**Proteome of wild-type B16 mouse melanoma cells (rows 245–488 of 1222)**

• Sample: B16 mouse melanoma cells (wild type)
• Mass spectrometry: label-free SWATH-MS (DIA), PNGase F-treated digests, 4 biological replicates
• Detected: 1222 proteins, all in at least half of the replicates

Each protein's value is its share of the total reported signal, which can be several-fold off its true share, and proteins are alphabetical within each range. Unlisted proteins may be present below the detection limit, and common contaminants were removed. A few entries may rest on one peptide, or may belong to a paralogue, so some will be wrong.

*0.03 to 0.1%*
A0A2R8VHU9 (Cytohesin 4); A0A338P6G6 (High mobility group protein HMG-I/HMG-Y); Acadl; Acads; Acat2; Acin1; Acot7; Actc1/Acta1; Actr3; Adss2; Aip; Aldh2; Aldoc; Anp32a; Anxa6; Apex1; Arpc4; Arpc5; Arpp19.
Asf1a/Asf1b; Aspg; Atp5f1d; Atp5f1e; Atp6v1f; Banf1; Bola2; Bpnt1; Bsg; Btf3; Bub3; Cacybp; Cald1; Canx; Capg; Capzb; Casp3; Cat; Cbx3.
Cbx5; Cct7; Cd44; Chchd2; Cnpy4; Cox17; Creld2; Crip2; Csde1; Csnk2a1; Cstf2; Ctsz; Cyb5a; Dars1; Dcps; Dctn2; Ddx21; Dhx15; Dkc1.
Dpysl3; Dynlrb1; E9Q6U4 (Prefoldin subunit 4); Ech1; Eef1g; Eif2s2; Eif2s3x; Eif4a1; Eif4g1; Eif4h; Emc8; Erp44; Esd; Exosc8; Fam136a; Fkbp3; Fkbp9; Foxd4; G3bp1.
Gars1; Gmpr; Grhpr; Grn; Grpel1; Gss; Gsto1; H1-0; Hadh; Hars1; Hibadh; Hint2; Hmga1; Hmgn5; Hnrnpab; Hnrnpd; Hnrnpf; Hnrnpm; Hsph1.
Ide; Idh2; Impa1; Impdh2; Kars1; Lamp1; Lbr; Lima1; Lsm4; Luc7l2; Mapre1; Mat2a; Mesd; Mlana; Mrpl12; Mt1; Mybbp1a; Myl12b; Naca.
Naglu; Nans; Nap1l1; Ncf4; Nme4; Nop10; Nop16; Nop2; Nop56; Nudc; Nudt21; Ociad1; Pabpc1; Paip2b/Paip2; Park7; Pcbp1; Pclaf; Pdap1; Pfdn2.
Pfn1; Pgm1; Phf5a; Polr2i; Ppid; Ppm1g; Ppp1ca; Ppp1cb; Ppp2ca; Pqbp1; Prmt5; Psma1; Psma2; Psma4; Psma7; Psmb6; Ptms; Q3TML0 (Protein disulfide-isomerase A6); Q9D9G7 (Protease, serine 59).
Qdpr; Rab7a; Rac1; Ranbp3; Rbm8a; Rbmxl1/Rbmx; Rcc2; Rexo2; Rhoa; Rnps1; Rpl14; Rpl15; Rpl19; Rpl23a; Rpl27; Rpl31; Rpl35; Rpl36; Rpl39.
Rpl7; Rps10; Rps12; Rps15; Rps26; Safb; Scrn1; Sdha; Sdhb; Sf1; Shmt1; Slc25a5; Snrpa; Snrpe; Sord; Srsf6; St13; Stip1; Sumo1.
Tcea1; Tcof1; Thrap3; Timm10; Trap1; Trim28; Trmt112; Tuba1b; Tulp3; Txnrd1; Tyrp1; Uap1l1; Uqcrfs1; Usp5; Vbp1; Yap1; Ybx3; Ywhae; Zc3h15.
Znrd2.

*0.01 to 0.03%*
Actbl2; C1qbp; Capza2; Cars1; Cct4; Chmp4b; Dhrs4; Ethe1; Exosc6; H2az1/H2az2; Hypk; Larp4; Mt2; Pafah1b2; Pakap; Pdxk; Pgp; Ppil1; Prep; Prrc2c; Psma5; Rack1; Rpl34; Rpl36a; Rps5; Rps7; Smndc1.
Syncrip; Tardbp; Ube2v1; Ubqln1; Ywhag; Ywhaq; Zc3h11a.